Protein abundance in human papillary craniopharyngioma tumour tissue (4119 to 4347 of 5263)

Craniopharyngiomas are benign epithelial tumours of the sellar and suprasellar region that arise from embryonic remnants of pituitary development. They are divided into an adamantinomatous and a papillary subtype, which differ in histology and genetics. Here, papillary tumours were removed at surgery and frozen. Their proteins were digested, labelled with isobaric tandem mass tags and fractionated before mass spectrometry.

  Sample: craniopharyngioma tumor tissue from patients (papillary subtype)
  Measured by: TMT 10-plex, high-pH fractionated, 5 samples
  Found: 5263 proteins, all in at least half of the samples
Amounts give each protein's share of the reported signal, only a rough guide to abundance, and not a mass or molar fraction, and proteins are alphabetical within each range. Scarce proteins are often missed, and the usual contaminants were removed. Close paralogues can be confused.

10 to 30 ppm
  CSTF1
  EDIL3
  F5
  GATB
  ITGB8
  MIX23
  MPI
  MTM1
  NME7
  PMM1
  S6BGD4 IgG H chain
  SLC39A10
  TUBB1
  WDR24

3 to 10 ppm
  A0A1W2PP11 Presenilin-associated rhomboid-like protein, mitochondrial
  A8K4U4 Striatin-interacting protein 1
  A8K6A7 Alpha-mannosidase
  A8K6X9 cDNA FLJ76427, highly similar to Homo sapiens SH2 domain binding protein 1 (tetratricopeptide repeat containing) (SH2BP1), mRNA
  A8K7Y1 cDNA FLJ78004, highly similar to Homo sapiens solute carrier family 40 (iron-regulated transporter), member 1, mRNA
  A8K8P8 Alpha-(1,6)-fucosyltransferase
  ABCD1
  ACSL6
  ADA
  AGPAT2
  AGPAT4
  ARFGAP2
  ARHGAP45
  ARHGEF18
  ASCC1
  ATG9A
  ATXN10
  B2R4V2 cDNA, FLJ92227, highly similar to Homo sapiens ribosomal protein L36a-like (RPL36AL), mRNA
  B2R533 cDNA, FLJ92320, highly similar to Homo sapiens glutathione S-transferase theta 2 (GSTT2), mRNA
  B2R6W4 cDNA, FLJ93149, highly similar to Homo sapiens frizzled-related protein (FRZB), mRNA
  B2R8J1 Transporter
  B2RBC8 cDNA, FLJ95444, highly similar to Homo sapiens polycystic kidney disease 1-related (PKD1-like), mRNA
  B2RCH0 Sodium/hydrogen exchanger
  B2RD96 Tudor-interacting repair regulator protein
  B3KMZ5 cDNA FLJ13047 fis, clone NT2RP3001383, highly similar to Homo sapiens ADP-ribosylation-like factor 6 interacting protein 6 (ARL6IP6), mRNA
  B3KN52 cDNA FLJ13606 fis, clone PLACE1010579, highly similar to Homo sapiens GULP, engulfment adaptor PTB domain containing 1 (GULP1), mRNA
  B3KSM6 cDNA FLJ36606 fis, clone TRACH2015654, highly similar to HEAT SHOCK 70 kDa PROTEIN 6
  B3KSZ4 cDNA FLJ37346 fis, clone BRAMY2021310, highly similar to Transcriptional repressor p66 beta
  B3KTR4 cDNA FLJ38643 fis, clone HHDPC2005513, highly similar to ARF-related protein 1
  B3KTT0 cDNA FLJ38675 fis, clone IMR322000243, highly similar to Nucleoporin Nup43
  B4DHG8 Kinesin-like protein
  B4DNC2 cDNA FLJ51906, highly similar to Heat-shock protein beta-6
  B4DYU3 cDNA FLJ57235, highly similar to Aldehyde dehydrogenase 1A3 (EC 1.2.1.5)
  B4DZC6 cDNA FLJ60989, highly similar to Bardet-Biedl syndrome 5 protein
  B4DZH6 Histone deacetylase
  B4E0B2 cDNA FLJ51426, highly similar to Adapter-related protein complex 3 beta-1 subunit
  B4E368 cDNA FLJ60058, highly similar to Myosin light chain 1, slow-twitch muscle A isoform
  BLTP2
  BPGM
  C3UMV2 EWSR1/NFATC2 fusion protein
  C5orf21
  C6orf89
  CCDC86
  CCND1
  CCND2
  CD177
  CD180
  CDC2L5
  CDC42BPA
  CGNL1
  CHD2
  CIAO1
  CLDN3
  CLEC2B
  COCH
  COL4A3
  COQ3
  COQ8B
  CYTSA
  DCTN6
  DEGS1
  DENND11
  DFFA
  DFNA5
  DHX16
  DKFZp686F13142
  DKFZp686N02209
  DKK4
  DNAJA4
  DNM3
  DOCK5
  DYNC1I1
  EPB41L5
  EPCAM
  EVL
  EXD2
  EXOSC4
  FBLN7
  FBXO32
  FCN3
  FLJ10357
  FREM1
  FTSJ3
  GAB1
  GGCT
  GMFG
  GNPAT
  GORASP1
  GPAT4
  GTPBP6
  H2AC21
  H2AX
  hCG_2002731
  HECTD3
  HERC2
  HLA-DQB1
  HS1BP3
  HSPC142
  HTT
  IGF2
  IGHV5-51
  IGLV3-19
  IMPDH1
  INTS14
  ITM2C
  KIAA0415
  KIAA1609
  KLC2
  KLC4
  KRIT1
  LANCL2
  LILRB1
  LIMK2
  LMBRD1
  LOXL4
  LRRC15
  LSG1
  LYRM2
  LYRM7
  LZTS2
  MAK16
  MARK1
  MBNL2
  MEN1
  MKRN2
  MMP10
  MROH1
  MRRF
  MTO1
  NAE1
  NAT1
  NCCRP1
  NEXN
  NFAT5
  NHLRC2
  NINJ1
  NME1
  NNMT
  NQO2
  NRF1
  NUDCD1
  ODAPH
  PAPOLA
  PDE12
  PDS5A
  PGM2L1
  PHC3
  PHKA2
  PIEZO1
  PITPNM1
  PLBD1
  PLEKHA7
  POLB
  PTX3
  QSOX2
  RAB11A
  RAB11FIP5
  RAB33B
  RAD23A
  RALBP1
  RANBP6
  RBKS
  RBM5
  RBPJ
  RFTN2
  RHBDD2
  RNF20
  RPS6KA5
  RSF1
  RTN4IP1
  SARM1
  scFv
  SCO2
  SEPTIN4
  SERPINB9
  SFRP1
  SFT2D3
  SLC12A9
  SLC25A40
  SLC41A3
  SLC49A4
  SLC5A3
  SLC7A14
  SLC9A3
  SLIT3
  SMARCA1
  SPNS1
  STARD7
  STIM2
  STX1B
  STX8
  STXBP5
  SYNE3
  SYNGR1
  SYNJ1
  TANC2
  TATDN1
  TBC1D4
  THOC6
  TPCN1
  TPM3
  TRAPPC9
  TREX1
  TSC22D3
  TXNIP
  UBA5
  UBE2V2
  UBE3A
  UCHL5
  VPS13D
  WNT5A
  WWTR1
  XRN1
  ZNF428
  ZNF638